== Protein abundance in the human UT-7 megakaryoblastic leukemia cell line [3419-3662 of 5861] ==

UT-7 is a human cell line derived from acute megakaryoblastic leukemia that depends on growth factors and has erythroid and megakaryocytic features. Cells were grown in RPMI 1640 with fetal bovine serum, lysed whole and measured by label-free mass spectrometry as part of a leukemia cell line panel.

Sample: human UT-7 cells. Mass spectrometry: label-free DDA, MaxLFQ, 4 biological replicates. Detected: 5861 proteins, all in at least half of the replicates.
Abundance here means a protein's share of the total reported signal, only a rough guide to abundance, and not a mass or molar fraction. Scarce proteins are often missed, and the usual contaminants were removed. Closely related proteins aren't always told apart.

{"rank": 3419, "symbol": "UTP25", "share (ppm)": 23, "detected_in": "4/4"}
{"rank": 3420, "symbol": "USE1", "share (ppm)": 23, "detected_in": "4/4"}
{"rank": 3421, "symbol": "DDHD2", "share (ppm)": 23, "detected_in": "4/4"}
{"rank": 3422, "symbol": "CNOT11", "share (ppm)": 23, "detected_in": "4/4"}
{"rank": 3423, "symbol": "GSK3A", "share (ppm)": 23, "detected_in": "4/4"}
{"rank": 3424, "symbol": "ZMAT2", "share (ppm)": 23, "detected_in": "4/4"}
{"rank": 3425, "symbol": "RHOF", "share (ppm)": 23, "detected_in": "4/4"}
{"rank": 3426, "symbol": "INTS6", "share (ppm)": 23, "detected_in": "4/4"}
{"rank": 3427, "symbol": "XRCC4", "share (ppm)": 23, "detected_in": "4/4"}
{"rank": 3428, "symbol": "TUBGCP4", "share (ppm)": 23, "detected_in": "4/4"}
{"rank": 3429, "symbol": "ZFAND6", "share (ppm)": 23, "detected_in": "4/4"}
{"rank": 3430, "symbol": "FCGR2A", "share (ppm)": 23, "detected_in": "4/4"}
{"rank": 3431, "symbol": "SCO2", "share (ppm)": 23, "detected_in": "4/4"}
{"rank": 3432, "symbol": "HMGCL", "share (ppm)": 23, "detected_in": "4/4"}
{"rank": 3433, "symbol": "OS9", "share (ppm)": 23, "detected_in": "4/4"}
{"rank": 3434, "symbol": "NACC1", "share (ppm)": 23, "detected_in": "4/4"}
{"rank": 3435, "symbol": "LCLAT1", "share (ppm)": 23, "detected_in": "4/4"}
{"rank": 3436, "symbol": "RAB5A", "share (ppm)": 23, "detected_in": "4/4"}
{"rank": 3437, "symbol": "ANKFY1", "share (ppm)": 23, "detected_in": "4/4"}
{"rank": 3438, "symbol": "SEC62", "share (ppm)": 23, "detected_in": "4/4"}
{"rank": 3439, "symbol": "ARPC1A", "share (ppm)": 23, "detected_in": "4/4"}
{"rank": 3440, "symbol": "VPS45", "share (ppm)": 23, "detected_in": "4/4"}
{"rank": 3441, "symbol": "MTHFR", "share (ppm)": 23, "detected_in": "4/4"}
{"rank": 3442, "symbol": "NUDT1", "share (ppm)": 23, "detected_in": "4/4"}
{"rank": 3443, "symbol": "ITGAM", "share (ppm)": 23, "detected_in": "4/4"}
{"rank": 3444, "symbol": "SLU7", "share (ppm)": 23, "detected_in": "4/4"}
{"rank": 3445, "symbol": "STX18", "share (ppm)": 23, "detected_in": "4/4"}
{"rank": 3446, "symbol": "ASPH", "share (ppm)": 22, "detected_in": "4/4"}
{"rank": 3447, "symbol": "NCOR2", "share (ppm)": 22, "detected_in": "4/4"}
{"rank": 3448, "symbol": "MED16", "share (ppm)": 22, "detected_in": "4/4"}
{"rank": 3449, "symbol": "GNAI1", "share (ppm)": 22, "detected_in": "4/4"}
{"rank": 3450, "symbol": "USP19", "share (ppm)": 22, "detected_in": "4/4"}
{"rank": 3451, "symbol": "IFI35", "share (ppm)": 22, "detected_in": "4/4"}
{"rank": 3452, "symbol": "MAOA", "share (ppm)": 22, "detected_in": "4/4"}
{"rank": 3453, "symbol": "FLI1", "share (ppm)": 22, "detected_in": "4/4"}
{"rank": 3454, "symbol": "CAMK2G", "share (ppm)": 22, "detected_in": "4/4"}
{"rank": 3455, "symbol": "DOK1", "share (ppm)": 22, "detected_in": "4/4"}
{"rank": 3456, "symbol": "TIMM21", "share (ppm)": 22, "detected_in": "4/4"}
{"rank": 3457, "symbol": "GDPGP1", "share (ppm)": 22, "detected_in": "4/4"}
{"rank": 3458, "symbol": "POLR2G", "share (ppm)": 22, "detected_in": "4/4"}
{"rank": 3459, "symbol": "RSL24D1", "share (ppm)": 22, "detected_in": "3/4"}
{"rank": 3460, "symbol": "COX7A2", "share (ppm)": 22, "detected_in": "4/4"}
{"rank": 3461, "symbol": "NUB1", "share (ppm)": 22, "detected_in": "4/4"}
{"rank": 3462, "symbol": "PIK3C3", "share (ppm)": 22, "detected_in": "4/4"}
{"rank": 3463, "symbol": "GBA1", "share (ppm)": 22, "detected_in": "4/4"}
{"rank": 3464, "symbol": "TAF4", "share (ppm)": 22, "detected_in": "4/4"}
{"rank": 3465, "symbol": "COG7", "share (ppm)": 22, "detected_in": "4/4"}
{"rank": 3466, "symbol": "FN3KRP", "share (ppm)": 22, "detected_in": "4/4"}
{"rank": 3467, "symbol": "PANK4", "share (ppm)": 22, "detected_in": "4/4"}
{"rank": 3468, "symbol": "MRPS35", "share (ppm)": 22, "detected_in": "4/4"}
{"rank": 3469, "symbol": "SRPK2", "share (ppm)": 22, "detected_in": "4/4"}
{"rank": 3470, "symbol": "EMC2", "share (ppm)": 22, "detected_in": "4/4"}
{"rank": 3471, "symbol": "GUK1", "share (ppm)": 22, "detected_in": "4/4"}
{"rank": 3472, "symbol": "CNOT4", "share (ppm)": 22, "detected_in": "4/4"}
{"rank": 3473, "symbol": "LCMT1", "share (ppm)": 22, "detected_in": "4/4"}
{"rank": 3474, "symbol": "FOXJ3", "share (ppm)": 22, "detected_in": "4/4"}
{"rank": 3475, "symbol": "GADD45GIP1", "share (ppm)": 22, "detected_in": "4/4"}
{"rank": 3476, "symbol": "TTC9C", "share (ppm)": 22, "detected_in": "4/4"}
{"rank": 3477, "symbol": "RNF113A", "share (ppm)": 22, "detected_in": "4/4"}
{"rank": 3478, "symbol": "PSMB8", "share (ppm)": 22, "detected_in": "4/4"}
{"rank": 3479, "symbol": "NSD2", "share (ppm)": 22, "detected_in": "4/4"}
{"rank": 3480, "symbol": "NIPSNAP1", "share (ppm)": 22, "detected_in": "4/4"}
{"rank": 3481, "symbol": "MED8", "share (ppm)": 22, "detected_in": "4/4"}
{"rank": 3482, "symbol": "ACADSB", "share (ppm)": 22, "detected_in": "4/4"}
{"rank": 3483, "symbol": "KIF1B", "share (ppm)": 22, "detected_in": "4/4"}
{"rank": 3484, "symbol": "PARVG", "share (ppm)": 22, "detected_in": "4/4"}
{"rank": 3485, "symbol": "MRRF", "share (ppm)": 22, "detected_in": "4/4"}
{"rank": 3486, "symbol": "ALKBH5", "share (ppm)": 22, "detected_in": "4/4"}
{"rank": 3487, "symbol": "TIMM29", "share (ppm)": 22, "detected_in": "4/4"}
{"rank": 3488, "symbol": "NDUFB4", "share (ppm)": 22, "detected_in": "4/4"}
{"rank": 3489, "symbol": "SLC44A1", "share (ppm)": 22, "detected_in": "4/4"}
{"rank": 3490, "symbol": "PTPRA", "share (ppm)": 22, "detected_in": "4/4"}
{"rank": 3491, "symbol": "ZFP36L2", "share (ppm)": 22, "detected_in": "4/4"}
{"rank": 3492, "symbol": "PRC1", "share (ppm)": 22, "detected_in": "4/4"}
{"rank": 3493, "symbol": "NDUFB3", "share (ppm)": 22, "detected_in": "4/4"}
{"rank": 3494, "symbol": "SAMD1", "share (ppm)": 22, "detected_in": "4/4"}
{"rank": 3495, "symbol": "ADD3", "share (ppm)": 22, "detected_in": "4/4"}
{"rank": 3496, "symbol": "TIMM23/TIMM23B", "share (ppm)": 22, "detected_in": "4/4"}
{"rank": 3497, "symbol": "OXCT1", "share (ppm)": 22, "detected_in": "4/4"}
{"rank": 3498, "symbol": "NMRAL1", "share (ppm)": 22, "detected_in": "4/4"}
{"rank": 3499, "symbol": "USP4", "share (ppm)": 22, "detected_in": "4/4"}
{"rank": 3500, "symbol": "MPG", "share (ppm)": 22, "detected_in": "4/4"}
{"rank": 3501, "symbol": "ANKRD44", "share (ppm)": 22, "detected_in": "4/4"}
{"rank": 3502, "symbol": "KDM5C", "share (ppm)": 22, "detected_in": "4/4"}
{"rank": 3503, "symbol": "TUT1", "share (ppm)": 22, "detected_in": "4/4"}
{"rank": 3504, "symbol": "ABRAXAS2", "share (ppm)": 22, "detected_in": "4/4"}
{"rank": 3505, "symbol": "CHD1L", "share (ppm)": 22, "detected_in": "4/4"}
{"rank": 3506, "symbol": "BCS1L", "share (ppm)": 22, "detected_in": "4/4"}
{"rank": 3507, "symbol": "GRB10", "share (ppm)": 22, "detected_in": "4/4"}
{"rank": 3508, "symbol": "ANKRD28", "share (ppm)": 22, "detected_in": "4/4"}
{"rank": 3509, "symbol": "GINS4", "share (ppm)": 22, "detected_in": "4/4"}
{"rank": 3510, "symbol": "DCAF1", "share (ppm)": 22, "detected_in": "4/4"}
{"rank": 3511, "symbol": "APOL2", "share (ppm)": 22, "detected_in": "4/4"}
{"rank": 3512, "symbol": "PHGDH", "share (ppm)": 21, "detected_in": "4/4"}
{"rank": 3513, "symbol": "LMCD1", "share (ppm)": 21, "detected_in": "4/4"}
{"rank": 3514, "symbol": "PDPR", "share (ppm)": 21, "detected_in": "4/4"}
{"rank": 3515, "symbol": "MYH14", "share (ppm)": 21, "detected_in": "4/4"}
{"rank": 3516, "symbol": "FADD", "share (ppm)": 21, "detected_in": "4/4"}
{"rank": 3517, "symbol": "MRPL30", "share (ppm)": 21, "detected_in": "4/4"}
{"rank": 3518, "symbol": "HACD2", "share (ppm)": 21, "detected_in": "4/4"}
{"rank": 3519, "symbol": "EIF1AD", "share (ppm)": 21, "detected_in": "4/4"}
{"rank": 3520, "symbol": "HPF1", "share (ppm)": 21, "detected_in": "4/4"}
{"rank": 3521, "symbol": "RNF181", "share (ppm)": 21, "detected_in": "4/4"}
{"rank": 3522, "symbol": "ITGA6", "share (ppm)": 21, "detected_in": "4/4"}
{"rank": 3523, "symbol": "CIB1", "share (ppm)": 21, "detected_in": "4/4"}
{"rank": 3524, "symbol": "EIF4E2", "share (ppm)": 21, "detected_in": "4/4"}
{"rank": 3525, "symbol": "TMEM14C", "share (ppm)": 21, "detected_in": "3/4"}
{"rank": 3526, "symbol": "ENO2", "share (ppm)": 21, "detected_in": "4/4"}
{"rank": 3527, "symbol": "COPS7A", "share (ppm)": 21, "detected_in": "4/4"}
{"rank": 3528, "symbol": "AMPD3", "share (ppm)": 21, "detected_in": "4/4"}
{"rank": 3529, "symbol": "TMEM97", "share (ppm)": 21, "detected_in": "4/4"}
{"rank": 3530, "symbol": "PPIL2", "share (ppm)": 21, "detected_in": "4/4"}
{"rank": 3531, "symbol": "SERPINB8", "share (ppm)": 21, "detected_in": "4/4"}
{"rank": 3532, "symbol": "REEP4", "share (ppm)": 21, "detected_in": "4/4"}
{"rank": 3533, "symbol": "METTL16", "share (ppm)": 21, "detected_in": "4/4"}
{"rank": 3534, "symbol": "KDM5B", "share (ppm)": 21, "detected_in": "4/4"}
{"rank": 3535, "symbol": "NIF3L1", "share (ppm)": 21, "detected_in": "4/4"}
{"rank": 3536, "symbol": "GEMIN2", "share (ppm)": 21, "detected_in": "4/4"}
{"rank": 3537, "symbol": "PIEZO1", "share (ppm)": 21, "detected_in": "4/4"}
{"rank": 3538, "symbol": "ZNF428", "share (ppm)": 21, "detected_in": "4/4"}
{"rank": 3539, "symbol": "STRN3", "share (ppm)": 21, "detected_in": "4/4"}
{"rank": 3540, "symbol": "CHMP5", "share (ppm)": 21, "detected_in": "4/4"}
{"rank": 3541, "symbol": "SRA1", "share (ppm)": 21, "detected_in": "4/4"}
{"rank": 3542, "symbol": "RENBP", "share (ppm)": 21, "detected_in": "4/4"}
{"rank": 3543, "symbol": "EIF4EBP1", "share (ppm)": 21, "detected_in": "4/4"}
{"rank": 3544, "symbol": "COQ5", "share (ppm)": 21, "detected_in": "4/4"}
{"rank": 3545, "symbol": "DDX49", "share (ppm)": 21, "detected_in": "4/4"}
{"rank": 3546, "symbol": "PTP4A2", "share (ppm)": 21, "detected_in": "4/4"}
{"rank": 3547, "symbol": "MTCL2", "share (ppm)": 21, "detected_in": "4/4"}
{"rank": 3548, "symbol": "MRPS10", "share (ppm)": 21, "detected_in": "4/4"}
{"rank": 3549, "symbol": "COG6", "share (ppm)": 21, "detected_in": "4/4"}
{"rank": 3550, "symbol": "USP36", "share (ppm)": 21, "detected_in": "4/4"}
{"rank": 3551, "symbol": "RAB6B", "share (ppm)": 21, "detected_in": "4/4"}
{"rank": 3552, "symbol": "RPE", "share (ppm)": 21, "detected_in": "4/4"}
{"rank": 3553, "symbol": "MRPS28", "share (ppm)": 21, "detected_in": "3/4"}
{"rank": 3554, "symbol": "GATD1", "share (ppm)": 21, "detected_in": "4/4"}
{"rank": 3555, "symbol": "TNFAIP8", "share (ppm)": 21, "detected_in": "4/4"}
{"rank": 3556, "symbol": "TOX4", "share (ppm)": 21, "detected_in": "4/4"}
{"rank": 3557, "symbol": "SP1", "share (ppm)": 21, "detected_in": "4/4"}
{"rank": 3558, "symbol": "CDK2AP1/CDK2AP2", "share (ppm)": 21, "detected_in": "4/4"}
{"rank": 3559, "symbol": "CHMP2B", "share (ppm)": 21, "detected_in": "4/4"}
{"rank": 3560, "symbol": "GDI1", "share (ppm)": 21, "detected_in": "4/4"}
{"rank": 3561, "symbol": "DPH2", "share (ppm)": 21, "detected_in": "4/4"}
{"rank": 3562, "symbol": "NAA20", "share (ppm)": 21, "detected_in": "4/4"}
{"rank": 3563, "symbol": "KATNA1", "share (ppm)": 21, "detected_in": "4/4"}
{"rank": 3564, "symbol": "NT5DC1", "share (ppm)": 21, "detected_in": "4/4"}
{"rank": 3565, "symbol": "KLC4", "share (ppm)": 21, "detected_in": "4/4"}
{"rank": 3566, "symbol": "MT-CO1", "share (ppm)": 21, "detected_in": "4/4"}
{"rank": 3567, "symbol": "PAAF1", "share (ppm)": 21, "detected_in": "4/4"}
{"rank": 3568, "symbol": "ZBTB7A", "share (ppm)": 21, "detected_in": "3/4"}
{"rank": 3569, "symbol": "RPF1", "share (ppm)": 21, "detected_in": "4/4"}
{"rank": 3570, "symbol": "LRRFIP2", "share (ppm)": 21, "detected_in": "3/4"}
{"rank": 3571, "symbol": "SYF2", "share (ppm)": 21, "detected_in": "4/4"}
{"rank": 3572, "symbol": "ELL", "share (ppm)": 21, "detected_in": "4/4"}
{"rank": 3573, "symbol": "WARS2", "share (ppm)": 21, "detected_in": "4/4"}
{"rank": 3574, "symbol": "HAUS1", "share (ppm)": 21, "detected_in": "4/4"}
{"rank": 3575, "symbol": "C11orf54", "share (ppm)": 21, "detected_in": "4/4"}
{"rank": 3576, "symbol": "PPFIBP1", "share (ppm)": 21, "detected_in": "4/4"}
{"rank": 3577, "symbol": "STAT6", "share (ppm)": 20, "detected_in": "4/4"}
{"rank": 3578, "symbol": "RWDD1", "share (ppm)": 20, "detected_in": "4/4"}
{"rank": 3579, "symbol": "RILPL2", "share (ppm)": 20, "detected_in": "4/4"}
{"rank": 3580, "symbol": "DOCK7", "share (ppm)": 20, "detected_in": "4/4"}
{"rank": 3581, "symbol": "ATP6V1F", "share (ppm)": 20, "detected_in": "4/4"}
{"rank": 3582, "symbol": "MRPL2", "share (ppm)": 20, "detected_in": "4/4"}
{"rank": 3583, "symbol": "LIN7C", "share (ppm)": 20, "detected_in": "4/4"}
{"rank": 3584, "symbol": "RAB3D", "share (ppm)": 20, "detected_in": "4/4"}
{"rank": 3585, "symbol": "AGAP2", "share (ppm)": 20, "detected_in": "4/4"}
{"rank": 3586, "symbol": "MGAT2", "share (ppm)": 20, "detected_in": "4/4"}
{"rank": 3587, "symbol": "NQO2", "share (ppm)": 20, "detected_in": "4/4"}
{"rank": 3588, "symbol": "DDX59", "share (ppm)": 20, "detected_in": "4/4"}
{"rank": 3589, "symbol": "NDUFAF3", "share (ppm)": 20, "detected_in": "4/4"}
{"rank": 3590, "symbol": "INTS7", "share (ppm)": 20, "detected_in": "4/4"}
{"rank": 3591, "symbol": "UQCC2", "share (ppm)": 20, "detected_in": "4/4"}
{"rank": 3592, "symbol": "CHTF18", "share (ppm)": 20, "detected_in": "4/4"}
{"rank": 3593, "symbol": "FADS1", "share (ppm)": 20, "detected_in": "4/4"}
{"rank": 3594, "symbol": "CNTRL", "share (ppm)": 20, "detected_in": "4/4"}
{"rank": 3595, "symbol": "NADSYN1", "share (ppm)": 20, "detected_in": "4/4"}
{"rank": 3596, "symbol": "CXorf38", "share (ppm)": 20, "detected_in": "4/4"}
{"rank": 3597, "symbol": "MRPS18B", "share (ppm)": 20, "detected_in": "4/4"}
{"rank": 3598, "symbol": "TGFB1", "share (ppm)": 20, "detected_in": "4/4"}
{"rank": 3599, "symbol": "PCYOX1", "share (ppm)": 20, "detected_in": "4/4"}
{"rank": 3600, "symbol": "ANKMY2", "share (ppm)": 20, "detected_in": "4/4"}
{"rank": 3601, "symbol": "CAPN2", "share (ppm)": 20, "detected_in": "4/4"}
{"rank": 3602, "symbol": "FAM91A1", "share (ppm)": 20, "detected_in": "4/4"}
{"rank": 3603, "symbol": "YEATS4", "share (ppm)": 20, "detected_in": "4/4"}
{"rank": 3604, "symbol": "PGGT1B", "share (ppm)": 20, "detected_in": "4/4"}
{"rank": 3605, "symbol": "CCNH", "share (ppm)": 20, "detected_in": "4/4"}
{"rank": 3606, "symbol": "EP400", "share (ppm)": 20, "detected_in": "4/4"}
{"rank": 3607, "symbol": "VPS51", "share (ppm)": 20, "detected_in": "4/4"}
{"rank": 3608, "symbol": "APPL1", "share (ppm)": 20, "detected_in": "4/4"}
{"rank": 3609, "symbol": "CRK", "share (ppm)": 20, "detected_in": "4/4"}
{"rank": 3610, "symbol": "TRIM5", "share (ppm)": 20, "detected_in": "4/4"}
{"rank": 3611, "symbol": "NGLY1", "share (ppm)": 20, "detected_in": "4/4"}
{"rank": 3612, "symbol": "MKLN1", "share (ppm)": 20, "detected_in": "4/4"}
{"rank": 3613, "symbol": "NFKB2", "share (ppm)": 20, "detected_in": "4/4"}
{"rank": 3614, "symbol": "GTPBP10", "share (ppm)": 20, "detected_in": "4/4"}
{"rank": 3615, "symbol": "MAEA", "share (ppm)": 20, "detected_in": "4/4"}
{"rank": 3616, "symbol": "TYK2", "share (ppm)": 20, "detected_in": "4/4"}
{"rank": 3617, "symbol": "SYNRG", "share (ppm)": 20, "detected_in": "4/4"}
{"rank": 3618, "symbol": "GOSR1", "share (ppm)": 20, "detected_in": "4/4"}
{"rank": 3619, "symbol": "TMEM30A", "share (ppm)": 20, "detected_in": "4/4"}
{"rank": 3620, "symbol": "TMEM41B", "share (ppm)": 20, "detected_in": "4/4"}
{"rank": 3621, "symbol": "MRPL48", "share (ppm)": 20, "detected_in": "4/4"}
{"rank": 3622, "symbol": "GMPR2", "share (ppm)": 20, "detected_in": "4/4"}
{"rank": 3623, "symbol": "UQCC1", "share (ppm)": 20, "detected_in": "4/4"}
{"rank": 3624, "symbol": "ATG7", "share (ppm)": 20, "detected_in": "3/4"}
{"rank": 3625, "symbol": "ATRX", "share (ppm)": 20, "detected_in": "4/4"}
{"rank": 3626, "symbol": "IRAK3", "share (ppm)": 20, "detected_in": "4/4"}
{"rank": 3627, "symbol": "SRBD1", "share (ppm)": 20, "detected_in": "4/4"}
{"rank": 3628, "symbol": "KHDC4", "share (ppm)": 20, "detected_in": "4/4"}
{"rank": 3629, "symbol": "RING1", "share (ppm)": 20, "detected_in": "4/4"}
{"rank": 3630, "symbol": "BCKDHB", "share (ppm)": 20, "detected_in": "4/4"}
{"rank": 3631, "symbol": "TRIM65", "share (ppm)": 20, "detected_in": "4/4"}
{"rank": 3632, "symbol": "YTHDC2", "share (ppm)": 20, "detected_in": "4/4"}
{"rank": 3633, "symbol": "SLC25A12", "share (ppm)": 20, "detected_in": "4/4"}
{"rank": 3634, "symbol": "QPCTL", "share (ppm)": 20, "detected_in": "4/4"}
{"rank": 3635, "symbol": "ATP11C", "share (ppm)": 20, "detected_in": "2/4"}
{"rank": 3636, "symbol": "HSPA13", "share (ppm)": 20, "detected_in": "4/4"}
{"rank": 3637, "symbol": "ZKSCAN1", "share (ppm)": 20, "detected_in": "4/4"}
{"rank": 3638, "symbol": "UXT", "share (ppm)": 20, "detected_in": "4/4"}
{"rank": 3639, "symbol": "BUB1", "share (ppm)": 20, "detected_in": "4/4"}
{"rank": 3640, "symbol": "IKBKB", "share (ppm)": 20, "detected_in": "4/4"}
{"rank": 3641, "symbol": "TOR1A", "share (ppm)": 20, "detected_in": "4/4"}
{"rank": 3642, "symbol": "FLYWCH2", "share (ppm)": 20, "detected_in": "4/4"}
{"rank": 3643, "symbol": "CTSL", "share (ppm)": 20, "detected_in": "4/4"}
{"rank": 3644, "symbol": "FTL", "share (ppm)": 20, "detected_in": "4/4"}
{"rank": 3645, "symbol": "POLE4", "share (ppm)": 20, "detected_in": "4/4"}
{"rank": 3646, "symbol": "POLR2D", "share (ppm)": 20, "detected_in": "4/4"}
{"rank": 3647, "symbol": "SCRN3", "share (ppm)": 19, "detected_in": "3/4"}
{"rank": 3648, "symbol": "SNTB1", "share (ppm)": 19, "detected_in": "4/4"}
{"rank": 3649, "symbol": "COX7B", "share (ppm)": 19, "detected_in": "3/4"}
{"rank": 3650, "symbol": "AGFG2", "share (ppm)": 19, "detected_in": "4/4"}
{"rank": 3651, "symbol": "ZNF574", "share (ppm)": 19, "detected_in": "4/4"}
{"rank": 3652, "symbol": "UBE2E2", "share (ppm)": 19, "detected_in": "4/4"}
{"rank": 3653, "symbol": "C12orf57", "share (ppm)": 19, "detected_in": "4/4"}
{"rank": 3654, "symbol": "MIDEAS", "share (ppm)": 19, "detected_in": "4/4"}
{"rank": 3655, "symbol": "FAM98A", "share (ppm)": 19, "detected_in": "4/4"}
{"rank": 3656, "symbol": "KGD4", "share (ppm)": 19, "detected_in": "4/4"}
{"rank": 3657, "symbol": "OPA3", "share (ppm)": 19, "detected_in": "4/4"}
{"rank": 3658, "symbol": "TOR3A", "share (ppm)": 19, "detected_in": "4/4"}
{"rank": 3659, "symbol": "CAPN7", "share (ppm)": 19, "detected_in": "4/4"}
{"rank": 3660, "symbol": "UBR2", "share (ppm)": 19, "detected_in": "4/4"}
{"rank": 3661, "symbol": "RAB44", "share (ppm)": 19, "detected_in": "4/4"}
{"rank": 3662, "symbol": "MARS2", "share (ppm)": 19, "detected_in": "4/4"}